Homo sapiens IGSF21 – Immunoglobulin superfamily member 21

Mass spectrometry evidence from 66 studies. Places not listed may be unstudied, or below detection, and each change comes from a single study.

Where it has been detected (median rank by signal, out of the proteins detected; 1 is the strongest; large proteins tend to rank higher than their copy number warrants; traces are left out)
  medulloblastoma tumor; no. 560 of 8300 (1 study)
  subplate; no. 350 of 830 (1 study)
  cerebral cortex; no. 880 of 4600 (6 studies, 360 to 1100)
  cerebellum; no. 800 of 3700 (5 studies, 340 to 1300)
  temporal cortex; no. 920 of 4800 (2 studies, 890 to 950)
  entorhinal cortex; no. 940 of 4800 (1 study)
  prefrontal cortex; no. 960 of 4900 (2 studies, 720 to 1200)
  perirhinal cortex; no. 1000 of 4900 (1 study)
  motor cortex; no. 800 of 3000 (1 study)
  cerebrospinal fluid; no. 490 of 920 (15 studies, middle half 390 to 560)
  brain organoids (Homo sapiens with Oropouche virus); no. 1300 of 5200 (1 study)
  premotor cortex; no. 1100 of 3700 (1 study)
  striatum; no. 510 of 840 (1 study)
  spinal cord; no. 540 of 820 (1 study)
  blastocyst; no. 1600 of 5800 (1 study)
  CA1 region of hippocampus; no. 1600 of 5300 (1 study)
  brain; no. 1500 of 4500 (4 studies, 750 to 2100)
  TT cells; no. 2000 of 8100 (1 study)
  hippocampus; no. 1500 of 4200 (3 studies, 1300 to 1800)
  hippocampal graft (Homo sapiens with Mus musculus); no. 2000 of 7600 (1 study)
  occipital cortex; no. 1600 of 3800 (1 study)
  white matter; no. 2200 of 6900 (1 study)
  midbrain organoids; no. 1400 of 2500 (1 study)
  middle temporal gyrus; no. 1700 of 3200 (1 study)
  cortical organoids; no. 2300 of 5500 (2 studies, 1300 to 3300)
  medulloblastoma; no. 2700 of 7700 (2 studies, 540 to 4900)
  olfactory bulb; no. 1800 of 3300 (1 study)
  sensorimotor cortex; no. 1800 of 3200 (1 study)
  frontal cortex; no. 2100 of 3700 (5 studies, 710 to 2800)
  choroid plexus organoids; no. 3100 of 6300 (1 study)
  cerebral organoids; no. 3200 of 6500 (4 studies, 1900 to 4500)
  parietal cortex; no. 2400 of 3700 (1 study)
  substantia nigra; no. 3000 of 5000 (2 studies, 2400 to 3600)
  temporal lobe; no. 2600 of 3800 (1 study)
  telencephalic organoids; no. 4000 of 5900 (1 study)
  Merkel cell carcinoma xenograft tumor (Homo sapiens with Mus musculus); no. 5600 of 11000 (1 study)

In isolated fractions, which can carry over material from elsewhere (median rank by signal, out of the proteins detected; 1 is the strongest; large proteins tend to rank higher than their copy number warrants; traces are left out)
  white matter, extracellular vesicles; no. 470 of 3500 (1 study)
  angular gyrus, sarkosyl-insoluble fraction; no. 1000 of 7500 (1 study)
  angular gyrus, Sarkosyl-soluble fraction; no. 1100 of 4000 (1 study)
  neuroblastoma xenograft, plasma membrane; no. 1100 of 4400 (1 study)

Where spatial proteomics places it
  plasma membrane; iNeurons

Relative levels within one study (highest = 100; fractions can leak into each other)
  TT cells 100, COR-L24 cells 1
  subplate 100, cerebral cortex 88, spinal cord 54, striatum 51, down to cerebellar cortex 28

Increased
  development group (neonates and infants) vs children and adults — brain microvessels isolated from post-mortem human cortex — 3.1-fold (n=10)
  Ngn2-induced neurons (18 days) vs hiPSCs — human hiPSC-derived Ngn2-induced neurons vs human hiPSCs — 3.5-fold (n=2)
  day 7 of neuronal induction vs undifferentiated iPSCs — human iPSC-derived cells carrying doxycycline-inducible NGN2, cultured feeder-free — 4.2-fold (n=3)
  day 14 of neuronal induction vs undifferentiated iPSCs — human iPSC-derived cells carrying doxycycline-inducible NGN2, cultured feeder-free — 6.2-fold (n=3)
  day 90 vs day 60 — intact dorsal forebrain-enriched telencephalic organoids grown from human H9 embryonic stem cells — 1.3-fold (n=3)

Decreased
  day 2 vs day 0 of neuronal differentiation — H9 human embryonic stem cells differentiating into induced neurons by NGN2 induction — 1.7-fold (n=2)
  day 4 vs day 0 of neuronal differentiation — H9 human embryonic stem cells differentiating into induced neurons by NGN2 induction — 3.8-fold (n=2)
  day 6 vs day 0 of neuronal differentiation — H9 human embryonic stem cells differentiating into induced neurons by NGN2 induction — 5.1-fold (n=2)
  day 8 vs day 0 of neuronal differentiation — H9 human embryonic stem cells differentiating into induced neurons by NGN2 induction — 5.4-fold (n=2); this study has 2 more such comparisons
  Parkinson's disease vs control — postmortem putamen of human donors — 1.7-fold (n=6)

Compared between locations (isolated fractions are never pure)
  density fraction 4 (endo-lysosomal-enriched EVs) vs fraction 1 (plasma membrane-enriched EVs) — extracellular vesicles isolated by density gradient from postmortem brain tissue of individuals with Alzheimer's disease — 2.6-fold lower (n=8)
  density fraction 8 vs fraction 1 — extracellular vesicles isolated by density gradient from postmortem brain tissue of individuals with Alzheimer's disease — 2.7-fold lower (n=5)
  isolated cerebral vessels vs bulk cortical tissue — cortical brain tissue of healthy adult humans — 4-fold lower (n=4)
  extracellular vesicles vs input CSF — Homo sapiens cerebrospinal fluid — 2.9-fold lower (n=2, technical repeats)
  dorsal subventricular zone vs cerebral cortex — formalin-fixed paraffin-embedded mid-gestation human fetal brain tissue (14-16 gestational weeks) — 5.4-fold lower (n=6)
  white matter vs cortex in control brain — laser-microdissected formalin-fixed post-mortem human brain tissue — 7.1-fold lower (n=3)